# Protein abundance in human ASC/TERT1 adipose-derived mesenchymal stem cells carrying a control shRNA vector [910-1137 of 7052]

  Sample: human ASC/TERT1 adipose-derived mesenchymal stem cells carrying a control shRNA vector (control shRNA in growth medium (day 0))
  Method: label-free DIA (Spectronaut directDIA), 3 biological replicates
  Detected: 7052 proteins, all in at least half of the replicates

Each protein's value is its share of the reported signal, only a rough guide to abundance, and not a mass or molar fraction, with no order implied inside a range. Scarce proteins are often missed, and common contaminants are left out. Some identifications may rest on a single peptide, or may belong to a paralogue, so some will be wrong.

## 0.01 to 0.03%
Symbol	Protein id	Protein
ABCF1	Q8NE71	ATP-binding cassette sub-family F member 1
ACAA2	P42765	3-ketoacyl-CoA thiolase, mitochondrial
ACO1	P21399	Cytoplasmic aconitate hydratase
ACP1	P24666	Low molecular weight phosphotyrosine protein phosphatase
ACSL3	O95573	Fatty acid CoA ligase Acsl3
ADD1	P35611	Alpha-adducin
ADI1	Q9BV57	Acireductone dioxygenase
AGFG1	P52594	Arf-GAP domain and FG repeat-containing protein 1
AHCYL1	O43865	S-adenosylhomocysteine hydrolase-like protein 1
AIMP2	Q13155	Aminoacyl tRNA synthase complex-interacting multifunctional protein 2
AK4	P27144	Adenylate kinase 4, mitochondrial
ALDH1B1	P30837	Aldehyde dehydrogenase X, mitochondrial
ALDH2	P05091	Aldehyde dehydrogenase, mitochondrial
ALDH6A1	Q02252	Methylmalonate-semialdehyde/malonate-semialdehyde dehydrogenase [acylating], mitochondrial
ALYREF	Q86V81	THO complex subunit 4
AP3B1	O00203	AP-3 complex subunit beta-1
API5	Q9BZZ5	Apoptosis inhibitor 5
ARHGDIB	P52566	Rho GDP-dissociation inhibitor 2
ASAH1	Q13510	Acid ceramidase
ATP2B4	P23634	Plasma membrane calcium-transporting ATPase 4
ATP5MF	P56134	ATP synthase F(0) complex subunit f, mitochondrial
ATP6V1A	P38606	V-type proton ATPase catalytic subunit A
ATP6V1H	Q9UI12	V-type proton ATPase subunit H
BRCC3	P46736	Lys-63-specific deubiquitinase BRCC36
BUB3	O43684	Mitotic checkpoint protein BUB3
CAD	P27708	Multifunctional protein CAD
CAPG	P40121	Macrophage-capping protein
CAPRIN1	Q14444	Caprin-1
CAT	P04040	Catalase
CBX3	Q13185	Chromobox protein homolog 3
CCDC124	Q96CT7	Coiled-coil domain-containing protein 124
CD81	P60033	CD81 antigen
CHCHD3	Q9NX63	MICOS complex subunit MIC19
CLASP2	O75122	CLIP-associating protein 2
COL5A1	P20908	Collagen alpha-1(V) chain
COPS5	Q92905	COP9 signalosome complex subunit 5
COPS8	Q99627	COP9 signalosome complex subunit 8
COX6C	P09669	Cytochrome c oxidase subunit 6C
CPPED1	Q9BRF8	Serine/threonine-protein phosphatase CPPED1
CPSF6	Q16630	Cleavage and polyadenylation specificity factor subunit 6
CRYBG3	Q68DQ2	Very large A-kinase anchor protein
CRYZ	Q08257	Quinone oxidoreductase
CSRP2	Q16527	Cysteine and glycine-rich protein 2
CTNNA1	P35221	Catenin alpha-1
CTPS1	P17812	CTP synthase 1
CTSA	P10619	Lysosomal protective protein
CUL4B	Q13620	Cullin-4B
CYBRD1	Q53TN4	Plasma membrane ascorbate-dependent reductase CYBRD1
DAP	P51397	Death-associated protein 1
DCTN1	Q14203	Dynactin subunit 1
DCTN3	O75935	Dynactin subunit 3
DEK	P35659	Protein DEK
DHX15	O43143	ATP-dependent RNA helicase DHX15
DNAJA1	P31689	DnaJ homolog subfamily A member 1
DNAJB1	P25685	DnaJ homolog subfamily B member 1
DPP3	Q9NY33	Dipeptidyl peptidase 3
DTD1	Q8TEA8	D-aminoacyl-tRNA deacylase 1
DTYMK	P23919	Thymidylate kinase
DYNC1LI1	Q9Y6G9	Cytoplasmic dynein 1 light intermediate chain 1
DYNLL2	Q96FJ2	Dynein light chain 2, cytoplasmic
EDF1	O60869	Endothelial differentiation-related factor 1
EIF2S2	P20042	Eukaryotic translation initiation factor 2 subunit 2
EIF3L	Q9Y262	Eukaryotic translation initiation factor 3 subunit L
EIF3M	Q7L2H7	Eukaryotic translation initiation factor 3 subunit M
ERAP1	Q9NZ08	Endoplasmic reticulum aminopeptidase 1
ERLIN2	O94905	Erlin-2
EWSR1	Q01844	RNA-binding protein EWS
FAM162A	Q96A26	Protein FAM162A
FARSA	Q9Y285	Phenylalanine--tRNA ligase alpha subunit
FBLL1	A6NHQ2	RNA 2'-O-methyltransferase FBLL1
FERMT2	Q96AC1	Fermitin family homolog 2
FH	P07954	Fumarate hydratase, mitochondrial
FLII	Q13045	Protein flightless-1 homolog
G3BP1	Q13283	Ras GTPase-activating protein-binding protein 1
GFPT1	Q06210	Glutamine--fructose-6-phosphate aminotransferase [isomerizing] 1
GFUS	Q13630	GDP-L-fucose synthase
GMPPB	Q9Y5P6	Mannose-1-phosphate guanylyltransferase catalytic subunit beta
GPD2	P43304	Glycerol-3-phosphate dehydrogenase, mitochondrial
GPS1	Q13098	COP9 signalosome complex subunit 1
GPX8	Q8TED1	Probable glutathione peroxidase 8
GSS	P48637	Glutathione synthetase
GYG1	P46976	Glycogenin-1
H2AX	P16104	Histone H2AX
HDGFL2	Q7Z4V5	Hepatoma-derived growth factor-related protein 2
HEBP2	Q9Y5Z4	Heme-binding protein 2
HECTD1	Q9ULT8	E3 ubiquitin-protein ligase HECTD1
HGS	O14964	Hepatocyte growth factor-regulated tyrosine kinase substrate
HMGB1	P09429	High mobility group protein B1
HMGN2	P05204	Non-histone chromosomal protein HMG-17
HNRNPA0	Q13151	Heterogeneous nuclear ribonucleoprotein A0
HPCAL1	P37235	Hippocalcin-like protein 1
IDH3A	P50213	Isocitrate dehydrogenase [NAD] subunit alpha, mitochondrial
IGF2BP3	O00425	Insulin-like growth factor 2 mRNA-binding protein 3
IGF2R	P11717	Cation-independent mannose-6-phosphate receptor
ITGA2	P17301	Integrin alpha-2
KARS1	Q15046	Lysine--tRNA ligase
KLC1	Q07866	Kinesin light chain 1
KYAT3	Q6YP21	Kynurenine--oxoglutarate transaminase 3
LAMTOR2	Q9Y2Q5	Ragulator complex protein LAMTOR2
LRRC47	Q8N1G4	Leucine-rich repeat-containing protein 47
LRRK1	Q38SD2	Leucine-rich repeat serine/threonine-protein kinase 1
LSM8	O95777	U6 snRNA-associated Sm-like protein LSm8
LUC7L2	Q9Y383	Putative RNA-binding protein Luc7-like 2
MAP2K1	Q02750	Dual specificity mitogen-activated protein kinase kinase 1
MAPK1	P28482	Mitogen-activated protein kinase 1
MAT2A	P31153	S-adenosylmethionine synthase isoform type-2
MCFD2	Q8NI22	Multiple coagulation factor deficiency protein 2
MCM3	P25205	DNA replication licensing factor MCM3
MCTS1	Q9ULC4	Malignant T-cell-amplified sequence 1
METAP1	P53582	Methionine aminopeptidase 1
METAP2	P50579	Methionine aminopeptidase 2
MGST1	P10620	Microsomal glutathione S-transferase 1
MIGA1	Q8NAN2	Mitoguardin 1
MOGS	Q13724	Mannosyl-oligosaccharide glucosidase
MPI	P34949	Mannose-6-phosphate isomerase
MRPL12	P52815	Large ribosomal subunit protein bL12m
MT1E	P04732	Metallothionein-1E
MTAP	Q13126	S-methyl-5'-thioadenosine phosphorylase
MTDH	Q86UE4	Protein LYRIC
MYH10	P35580	Myosin-10
NAA15	Q9BXJ9	N-alpha-acetyltransferase 15, NatA auxiliary subunit
NDUFA13	Q9P0J0	NADH dehydrogenase [ubiquinone] 1 alpha subcomplex subunit 13
NDUFS1	P28331	NADH-ubiquinone oxidoreductase 75 kDa subunit, mitochondrial
NNMT	P40261	Nicotinamide N-methyltransferase
NOMO2	Q5JPE7	BOS complex subunit NOMO2
NOP56	O00567	Nucleolar protein 56
NOP58	Q9Y2X3	Nucleolar protein 58
NUCKS1	Q9H1E3	Nuclear ubiquitous casein and cyclin-dependent kinase substrate 1
NUDT5	Q9UKK9	ADP-sugar pyrophosphatase
NUMA1	Q14980	Nuclear mitotic apparatus protein 1
NUP62	P37198	Nuclear pore glycoprotein p62
OAT	P04181	Ornithine aminotransferase, mitochondrial
OXSR1	O95747	Serine/threonine-protein kinase OSR1
PARVA	Q9NVD7	Alpha-parvin
PCBP3	P57721	Poly(rC)-binding protein 3
PCK2	Q16822	Phosphoenolpyruvate carboxykinase [GTP], mitochondrial
PCYOX1	Q9UHG3	Prenylcysteine oxidase 1
PDCD6	O75340	Programmed cell death protein 6
PDLIM5	Q96HC4	PDZ and LIM domain protein 5
PFDN2	Q9UHV9	Prefoldin subunit 2
PFDN5	Q99471	Prefoldin subunit 5
PHPT1	Q9NRX4	14 kDa phosphohistidine phosphatase
PNP	P00491	Purine nucleoside phosphorylase
POFUT1	Q9H488	GDP-fucose protein O-fucosyltransferase 1
PPA2	Q9H2U2	Inorganic pyrophosphatase 2, mitochondrial
PPP1R14B	Q96C90	Protein phosphatase 1 regulatory subunit 14B
PRDX2	P32119	Peroxiredoxin-2
PRPF19	Q9UMS4	Pre-mRNA-processing factor 19
PSMB2	P49721	Proteasome subunit beta type-2
PSMC3	P17980	26S proteasome regulatory subunit 6A
PSMD1	Q99460	26S proteasome non-ATPase regulatory subunit 1
PSMD5	Q16401	26S proteasome non-ATPase regulatory subunit 5
PSMD9	O00233	26S proteasome non-ATPase regulatory subunit 9
PTBP3	O95758	Polypyrimidine tract-binding protein 3
PTGR1	Q14914	Prostaglandin reductase 1
PTPN1	P18031	Tyrosine-protein phosphatase non-receptor type 1
PTX3	P26022	Pentraxin-related protein PTX3
QKI	Q96PU8	KH domain-containing RNA-binding protein QKI
RAB9A	P51151	Ras-related protein Rab-9A
RAD23B	P54727	UV excision repair protein RAD23 homolog B
RAI14	Q9P0K7	Ankycorbin
RALY	Q9UKM9	RNA-binding protein Raly
RAP1GDS1	P52306	Rap1 GTPase-GDP dissociation stimulator 1
RBBP4	Q09028	Histone-binding protein RBBP4
RBM4	Q9BWF3	RNA-binding protein 4
REXO2	Q9Y3B8	Oligoribonuclease, mitochondrial
RO60	P10155	RNA-binding protein RO60
RRAS2	P62070	Ras-related protein R-Ras2
SAFB	Q15424	Scaffold attachment factor B1
SAFB2	Q14151	Scaffold attachment factor B2
SAR1A	Q9NR31	Small COPII coat GTPase SAR1A
SARS1	P49591	Serine--tRNA ligase, cytoplasmic
SBDS	Q9Y3A5	Ribosome maturation protein SBDS
SCRN1	Q12765	Secernin-1
SDF4	Q9BRK5	45 kDa calcium-binding protein
SEC14L2	O76054	SEC14-like protein 2
SEC23IP	Q9Y6Y8	SEC23-interacting protein
SERPINB6	P35237	Serpin B6
SERPINE1	P05121	Plasminogen activator inhibitor 1
SFXN3	Q9BWM7	Sideroflexin-3
SLC12A2	P55011	Solute carrier family 12 member 2
SLC1A5	Q15758	Neutral amino acid transporter B(0)
SLC25A1	P53007	Tricarboxylate transport protein, mitochondrial
SLC25A5	P05141	ADP/ATP translocase 2
SNRNP200	O75643	U5 small nuclear ribonucleoprotein 200 kDa helicase
SNX12	Q9UMY4	Sorting nexin-12
SORD	Q00796	Sorbitol dehydrogenase
SPAG9	O60271	C-Jun-amino-terminal kinase-interacting protein 4
SPARC	P09486	SPARC
SRP14	P37108	Signal recognition particle 14 kDa protein
SRP72	O76094	Signal recognition particle subunit SRP72
SRRT	Q9BXP5	Serrate RNA effector molecule homolog
SRSF9	Q13242	Serine/arginine-rich splicing factor 9
SSR4	P51571	Translocon-associated protein subunit delta
STT3A	P46977	Dolichyl-diphosphooligosaccharide--protein glycosyltransferase subunit STT3A
SUCLG1	P53597	Succinate--CoA ligase [ADP/GDP-forming] subunit alpha, mitochondrial
SUMO1	P63165	Small ubiquitin-related modifier 1
SUPT16H	Q9Y5B9	FACT complex subunit SPT16
THRAP3	Q9Y2W1	Thyroid hormone receptor-associated protein 3
TIMM9	Q9Y5J7	Mitochondrial import inner membrane translocase subunit Tim9
TIMP1	P01033	Metalloproteinase inhibitor 1
TMEM119	Q4V9L6	Transmembrane protein 119
TMEM258	P61165	Dolichyl-diphosphooligosaccharide--protein glycosyltransferase subunit TMEM258
TMX1	Q9H3N1	Thioredoxin-related transmembrane protein 1
TNS3	Q68CZ2	Tensin-3
TOP1	P11387	DNA topoisomerase 1
TP53BP1	Q12888	TP53-binding protein 1
TPP2	P29144	Tripeptidyl-peptidase 2
TRAP1	Q12931	Heat shock protein 75 kDa, mitochondrial
TXNRD1	Q16881	Thioredoxin reductase 1, cytoplasmic
UAP1	Q16222	UDP-N-acetylhexosamine pyrophosphorylase
UBA2	Q9UBT2	SUMO-activating enzyme subunit 2
UBA6	A0AVT1	Ubiquitin-like modifier-activating enzyme 6
UBE2Q1	Q7Z7E8	Ubiquitin-conjugating enzyme E2 Q1
UPF1	Q92900	Regulator of nonsense transcripts 1
UQCRFS1	P47985	Cytochrome b-c1 complex subunit Rieske, mitochondrial
UROD	P06132	Uroporphyrinogen decarboxylase
USP10	Q14694	Ubiquitin carboxyl-terminal hydrolase 10
USP14	P54578	Ubiquitin carboxyl-terminal hydrolase 14
USP5	P45974	Ubiquitin carboxyl-terminal hydrolase 5
VBP1	P61758	Prefoldin subunit 3
VDAC3	Q9Y277	Non-selective voltage-gated ion channel VDAC3
VTA1	Q9NP79	Vacuolar protein sorting-associated protein VTA1 homolog
XPNPEP1	Q9NQW7	Xaa-Pro aminopeptidase 1
YAP1	P46937	Transcriptional coactivator YAP1
YBX3	P16989	Y-box-binding protein 3
YWHAH	Q04917	14-3-3 protein eta
ZNF780B	Q9Y6R6	Zinc finger protein 780B